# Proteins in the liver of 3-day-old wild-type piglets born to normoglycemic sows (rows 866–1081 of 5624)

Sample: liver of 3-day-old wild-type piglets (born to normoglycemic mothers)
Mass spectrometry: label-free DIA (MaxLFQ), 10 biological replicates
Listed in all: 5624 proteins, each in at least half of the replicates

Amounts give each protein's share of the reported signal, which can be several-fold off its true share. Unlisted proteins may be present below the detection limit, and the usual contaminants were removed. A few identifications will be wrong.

| rank | gene | protein | abundance (%) |
| --- | --- | --- | --- |
| 866 | DNPEP | Aspartyl aminopeptidase | 0.019 |
| 867 | NDUFS8 | Complex I-23kD | 0.019 |
| 868 | LOC100153094 | Glutathione transferase | 0.019 |
| 869 | C9H11orf54 | Chromosome 9 C11orf54 homolog | 0.019 |
| 870 | PDZK1 | PDZ domain containing 1 | 0.019 |
| 871 | CUL5 | Cullin 5 | 0.019 |
| 872 | FERMT2 | Fermitin family member 2 | 0.019 |
| 873 | NSFL1C | NSFL1 cofactor p47 | 0.019 |
| 874 | MVK | Mevalonate kinase | 0.019 |
| 875 | SFXN2 | Sidoreflexin | 0.019 |
| 876 | NAGA | Alpha-galactosidase | 0.019 |
| 877 | MSN | Moesin | 0.019 |
| 878 | DPP3 | Dipeptidyl peptidase 3 | 0.019 |
| 879 | ERH | Enhancer of rudimentary homolog | 0.019 |
| 880 | PDLIM5 | PDZ and LIM domain 5 | 0.019 |
| 881 | SDF2L1 | Uncharacterized protein | 0.019 |
| 882 | NDUFB9 | Complex I-B22 | 0.019 |
| 883 | LOC100523213 | Ig-like domain-containing protein | 0.019 |
| 884 | ACOX2 | Acyl-coenzyme A oxidase | 0.019 |
| 885 | CSE1L | Chromosome segregation 1-like protein | 0.019 |
| 886 | ACSM2B | Uncharacterized protein | 0.019 |
| 887 | CD5L | CD5 molecule like | 0.019 |
| 888 | ECH1 | Enoyl-CoA hydratase 1 | 0.019 |
| 889 | CAPNS1 | Calpain small subunit 1 | 0.018 |
| 890 | ACAD10 | Acyl-CoA dehydrogenase family member 10 | 0.018 |
| 891 | DHCR24 | Delta(24)-sterol reductase | 0.018 |
| 892 | UFC1 | Ubiquitin-fold modifier-conjugating enzyme 1 | 0.018 |
| 893 | DNAJC3 | J domain-containing protein | 0.018 |
| 894 | VAPB | Vesicle-associated membrane protein-associated protein B | 0.018 |
| 895 | SARDH | Sarcosine dehydrogenase | 0.018 |
| 896 | EIF3H | Eukaryotic translation initiation factor 3 subunit H | 0.018 |
| 897 | SNU13 | Ribonucloprotein | 0.018 |
| 898 | GSTA4 | Glutathione transferase | 0.018 |
| 899 | AFMID | Kynurenine formamidase | 0.018 |
| 900 | PSMA2 | Proteasome subunit alpha type | 0.018 |
| 901 | DPYD | Dihydropyrimidine dehydrogenase [NADP(+)] | 0.018 |
| 902 | GCAT | Glycine C-acetyltransferase | 0.018 |
| 903 | NDUFA12 | NADH dehydrogenase [ubiquinone] 1 alpha subcomplex subunit 12 | 0.018 |
| 904 | RAP1B | Ras-related protein Rap-1b isoform 1 | 0.018 |
| 905 | TAGLN | Transgelin | 0.018 |
| 906 | HSD17B2 | Estradiol 17-beta-dehydrogenase 2 | 0.018 |
| 907 | USP5 | Ubiquitin carboxyl-terminal hydrolase | 0.018 |
| 908 | PREP | Prolyl endopeptidase | 0.018 |
| 909 | LONP1 | Lon protease homolog, mitochondrial | 0.018 |
| 910 | FAM162A | Family with sequence similarity 162 member A | 0.018 |
| 911 | F2 | Prothrombin | 0.018 |
| 912 | SACM1L | SAC1 like phosphatidylinositide phosphatase | 0.018 |
| 913 | LAMP2 | Lysosomal associated membrane protein 2 | 0.018 |
| 914 | SEPTIN2 | Septin | 0.018 |
| 915 | RTRAF | RNA transcription, translation and transport factor protein | 0.018 |
| 916 | NDUFS2 | Complex I-49kD | 0.018 |
| 917 | SAMHD1 | Deoxynucleoside triphosphate triphosphohydrolase SAMHD1 | 0.018 |
| 918 | TOMM20 | Uncharacterized protein | 0.018 |
| 919 | FARSA | Phenylalanine--tRNA ligase | 0.018 |
| 920 | RAP1A | RAP1A, member of RAS oncogene family | 0.018 |
| 921 | AP2B1 | AP complex subunit beta | 0.018 |
| 922 | PSMC6 | Proteasome 26S subunit, ATPase 6 | 0.018 |
| 923 | MYBBP1A | MYB binding protein 1a | 0.018 |
| 924 | SEC11A | Signal peptidase complex catalytic subunit SEC11 | 0.018 |
| 925 | EIF3F | Eukaryotic translation initiation factor 3 subunit F | 0.018 |
| 926 | VPS29 | Vacuolar protein sorting-associated protein 29 | 0.018 |
| 927 | PPP1CB | Serine/threonine-protein phosphatase PP1-beta catalytic subunit | 0.018 |
| 928 | PACSIN3 | Protein kinase C and casein kinase substrate in neurons 3 | 0.018 |
| 929 | COL18A1 | Collagen type XVIII alpha 1 chain | 0.018 |
| 930 | ADI1 | 1,2-dihydroxy-3-keto-5-methylthiopentene dioxygenase | 0.018 |
| 931 | HSD17B8 | (3R)-3-hydroxyacyl-CoA dehydrogenase | 0.018 |
| 932 | FECH | Ferrochelatase | 0.018 |
| 933 | HAL | Histidine ammonia-lyase | 0.018 |
| 934 | TMEM91 | 2-oxoisovalerate dehydrogenase subunit alpha | 0.017 |
| 935 | EIF3B | Eukaryotic translation initiation factor 3 subunit B | 0.017 |
| 936 | CHCHD3 | Uncharacterized protein | 0.017 |
| 937 | MTDH | Metadherin | 0.017 |
| 938 | AGL | 4-alpha-glucanotransferase | 0.017 |
| 939 | RCN1 | Reticulocalbin-1 | 0.017 |
| 940 | MAPK1 | Mitogen-activated protein kinase | 0.017 |
| 941 | CAPZA2 | F-actin-capping protein subunit alpha-2 | 0.017 |
| 942 | SEC23A | Protein transport protein SEC23 | 0.017 |
| 943 | RAB18 | Ras-related protein Rab-18 | 0.017 |
| 944 | GSR | Glutathione reductase | 0.017 |
| 945 | EIF3L | Eukaryotic translation initiation factor 3 subunit L | 0.017 |
| 946 | PLS3 | Plastin 3 | 0.017 |
| 947 | CLUH | Clustered mitochondria protein homolog | 0.017 |
| 948 | RPL28 | 60S ribosomal protein L28 | 0.017 |
| 949 | SERPINB1 | Leukocyte elastase inhibitor | 0.017 |
| 950 | NIT1 | Nitrilase 1 | 0.017 |
| 951 | SEC23IP | SEC23 interacting protein | 0.017 |
| 952 | SLC25A15 | Solute carrier family 25 member 15 | 0.017 |
| 953 | ITGA5 | Integrin subunit alpha 5 | 0.017 |
| 954 | HSPA4 | Heat shock 70 kDa protein 4 | 0.017 |
| 955 | CHPT1 | Choline phosphotransferase 1 | 0.017 |
| 956 | TPD52L2 | TPD52 like 2 | 0.017 |
| 957 | ACOT13 | Acyl-CoA thioesterase 13 | 0.017 |
| 958 | BZW1 | Basic leucine zipper and W2 domains 1 | 0.017 |
| 959 | MTCH1 | Uncharacterized protein | 0.017 |
| 960 | RBM39 | RNA binding motif protein 39 | 0.017 |
| 961 | MACROH2A1 | Core histone macro-H2A | 0.017 |
| 962 | UBE2V1 | Ubiquitin conjugating enzyme E2 V1 | 0.017 |
| 963 | CD36 | Glycoprotein IIIb | 0.017 |
| 964 | DDX39B | Spliceosome RNA helicase DDX39B | 0.017 |
| 965 | EIF4A3 | Eukaryotic initiation factor 4A-III | 0.017 |
| 966 | LOC110260088 | Eukaryotic translation initiation factor 3 subunit C | 0.017 |
| 967 | NDUFB4 | Complex I-B15 | 0.017 |
| 968 | ARPC2 | Arp2/3 complex 34 kDa subunit | 0.017 |
| 969 | SNX2 | Sorting nexin-2 | 0.017 |
| 970 | VIL1 | Villin-1 | 0.017 |
| 971 | PTBP1 | Polypyrimidine tract-binding protein 1 | 0.017 |
| 972 | GCSH | Glycine cleavage system H protein | 0.017 |
| 973 | VWA8 | von Willebrand factor A domain containing 8 | 0.017 |
| 974 | SCARB2 | Scavenger receptor class B member 2 | 0.017 |
| 975 | AS3MT | Arsenite methyltransferase | 0.017 |
| 976 | CFL2 | Cofilin-2 | 0.017 |
| 977 | DDB1 | DNA damage-binding protein 1 | 0.017 |
| 978 | CTNNA1 | Catenin alpha 1 | 0.017 |
| 979 | BCAT2 | Branched-chain-amino-acid transaminase | 0.017 |
| 980 | PPIF | Peptidyl-prolyl cis-trans isomerase | 0.017 |
| 981 | ITGB1 | Integrin beta-1 | 0.017 |
| 982 | GK | Glycerol kinase | 0.017 |
| 983 | CLIC1 | Chloride intracellular channel protein 1 | 0.016 |
| 984 | SLC25A10 | Solute carrier family 25 member 10 | 0.016 |
| 985 | CTNND1 | Catenin delta 1 | 0.016 |
| 986 | GNAI3 | G protein subunit alpha i3 | 0.016 |
| 987 | NAP1L4 | Nucleosome assembly protein 1 like 4 | 0.016 |
| 988 | PSMD14 | 26S proteasome regulatory subunit RPN11 | 0.016 |
| 989 | CDIPT | CDP-diacylglycerol--inositol 3-phosphatidyltransferase | 0.016 |
| 990 | DDX1 | ATP-dependent RNA helicase DDX1 | 0.016 |
| 991 | AARSD1 | Alanyl-tRNA editing protein Aarsd1 | 0.016 |
| 992 | PTPA | Serine/threonine-protein phosphatase 2A activator | 0.016 |
| 993 | NCLN | Nicalin | 0.016 |
| 994 | C1QBP | Complement component 1 Q subcomponent-binding protein, mitochondrial | 0.016 |
| 995 | ITPA | Inosine triphosphate pyrophosphatase | 0.016 |
| 996 | APOA4 | Apolipoprotein A-IV | 0.016 |
| 997 | IARS1 | Isoleucyl-tRNA synthetase | 0.016 |
| 998 | NUTF2 | Nuclear transport factor 2 | 0.016 |
| 999 | ACAD11 | Acyl-CoA dehydrogenase family member 11 | 0.016 |
| 1000 | KYNU | Kynureninase | 0.016 |
| 1001 | LOC100127131 | Tubulin alpha chain | 0.016 |
| 1002 | LSS | Terpene cyclase/mutase family member | 0.016 |
| 1003 | NDUFA5 | Complex I subunit B13 | 0.016 |
| 1004 | SNRNP70 | U1 small nuclear ribonucleoprotein 70 kDa | 0.016 |
| 1005 | PSMD4 | 26S proteasome non-ATPase regulatory subunit 4 | 0.016 |
| 1006 | PDAP1 | PDGFA associated protein 1 | 0.016 |
| 1007 | FADS1 | Fatty acid desaturase 1 | 0.016 |
| 1008 | CACYBP | Calcyclin-binding protein | 0.016 |
| 1009 | NDUFB5 | Complex I-SGDH | 0.016 |
| 1010 | TMX1 | Thioredoxin-related transmembrane protein 1 | 0.016 |
| 1011 | ATP1B1 | Sodium/potassium-transporting ATPase subunit beta-1 | 0.016 |
| 1012 | ACSS2 | Propionate--CoA ligase | 0.016 |
| 1013 | SLC25A20 | Mitochondrial carnitine/acylcarnitine carrier protein | 0.016 |
| 1014 | NUDT5 | ADP-sugar pyrophosphatase isoform 1 | 0.016 |
| 1015 | NDUFB6 | NADH dehydrogenase [ubiquinone] 1 beta subcomplex subunit 6 | 0.016 |
| 1016 | KTN1 | Kinectin 1 | 0.016 |
| 1017 | PSMD7 | Proteasome 26S subunit, non-ATPase 7 | 0.016 |
| 1018 | SERPINB9 | SERPIN domain-containing protein | 0.016 |
| 1019 | TRIM28 | Tripartite motif containing 28 | 0.016 |
| 1020 | DMGDH | Dimethylglycine dehydrogenase | 0.016 |
| 1021 | OTUB1 | Ubiquitin thioesterase | 0.016 |
| 1022 | U2AF1 | Splicing factor U2AF 35 kDa subunit | 0.016 |
| 1023 | ATP6V1A | V-type proton ATPase catalytic subunit A | 0.016 |
| 1024 | GC | Gc-globulin | 0.016 |
| 1025 | GET3 |  | 0.016 |
| 1026 | FUBP1 | Far upstream element binding protein 1 | 0.016 |
| 1027 | POSTN | Periostin | 0.016 |
| 1028 | SRRM2 | Serine/arginine repetitive matrix 2 | 0.016 |
| 1029 | ARF6 | ADP-ribosylation factor 6 | 0.016 |
| 1030 | PLIN3 | Perilipin-3 | 0.016 |
| 1031 | PGM3 | Phosphoacetylglucosamine mutase | 0.016 |
| 1032 | TPP1 | Tripeptidyl aminopeptidase | 0.016 |
| 1033 | COL6A3 | Collagen type VI alpha 3 chain | 0.016 |
| 1034 | RAB3D | Ras-related protein Rab-3 | 0.016 |
| 1035 | UBA5 | UFM1-activating enzyme | 0.016 |
| 1036 | UMPS | OMPdecase | 0.016 |
| 1037 | CAPRIN1 | Cell cycle associated protein 1 | 0.016 |
| 1038 | CLINT1 | Clathrin interactor 1 | 0.016 |
| 1039 | HMGB2 | High mobility group protein B2 | 0.016 |
| 1040 | DPP4 | Dipeptidyl peptidase 4 | 0.016 |
| 1041 | SEC11C | Signal peptidase complex catalytic subunit SEC11 | 0.016 |
| 1042 | SCARB1 | Scavenger receptor class B member 1 | 0.016 |
| 1043 | DBT | Dihydrolipoamide acetyltransferase component of pyruvate dehydrogenase complex | 0.016 |
| 1044 | PON3 | Paraoxonase | 0.016 |
| 1045 | U2AF2 | U2 snRNP auxiliary factor large subunit | 0.016 |
| 1046 | L3MBTL1 | Uncharacterized protein | 0.016 |
| 1047 | STAB2 | Uncharacterized protein | 0.015 |
| 1048 | PPID | Peptidylprolyl isomerase D | 0.015 |
| 1049 | PSMD11 | Proteasome 26S subunit, non-ATPase 11 | 0.015 |
| 1050 | ELOC | Elongin-C | 0.015 |
| 1051 | HEXA | Beta-hexosaminidase | 0.015 |
| 1052 | SAR1A | Small COPII coat GTPase SAR1A | 0.015 |
| 1053 | PHYHD1 | Carboxy-terminal domain RNA polymerase II polypeptide A small phosphatase 1 isoform X1 | 0.015 |
| 1054 | EIF3K | Eukaryotic translation initiation factor 3 subunit K | 0.015 |
| 1055 | EIF3G | Eukaryotic translation initiation factor 3 subunit G | 0.015 |
| 1056 | CSRP1 | Cysteine and glycine rich protein 1 | 0.015 |
| 1057 | OGDH | Oxoglutarate dehydrogenase (succinyl-transferring) | 0.015 |
| 1058 | LGALS9 | Galectin | 0.015 |
| 1059 | ACOT6 | Uncharacterized protein | 0.015 |
| 1060 | PCYT2 | CTP:phosphoethanolamine cytidylyltransferase | 0.015 |
| 1061 | APEH | Acylamino-acid-releasing enzyme | 0.015 |
| 1062 | MOGS | Mannosyl-oligosaccharide glucosidase | 0.015 |
| 1063 | AMPD2 | AMP deaminase | 0.015 |
| 1064 | SRPRA | SRP receptor subunit alpha | 0.015 |
| 1065 | MICOS13 | MICOS complex subunit MIC13 | 0.015 |
| 1066 | SNRPF | Sm protein F | 0.015 |
| 1067 | UBQLN2 | Ubiquilin 2 | 0.015 |
| 1068 | LOC100513601 | Ig-like domain-containing protein | 0.015 |
| 1069 | UQCRQ | Complex III subunit 8 | 0.015 |
| 1070 | MVD | Diphosphomevalonate decarboxylase | 0.015 |
| 1071 | PYCR3 | Pyrroline-5-carboxylate reductase | 0.015 |
| 1072 | PLA2G12B | Phospholipase A2 group XIIB | 0.015 |
| 1073 | AIMP1 | Aminoacyl tRNA synthetase complex interacting multifunctional protein 1 | 0.015 |
| 1074 | IDH3A | Isocitrate dehydrogenase [NAD] subunit alpha, mitochondrial | 0.015 |
| 1075 | ERLIN2 | ER lipid raft associated 2 | 0.015 |
| 1076 | ARL3 | ADP-ribosylation factor-like protein 3 | 0.015 |
| 1077 | PDIA5 | Protein disulfide isomerase family A member 5 | 0.015 |
| 1078 | A1CF | APOBEC1 complementation factor | 0.015 |
| 1079 | LUM | Lumican | 0.015 |
| 1080 | FUS | FUS RNA binding protein | 0.015 |
| 1081 | CFB | Complement factor B | 0.015 |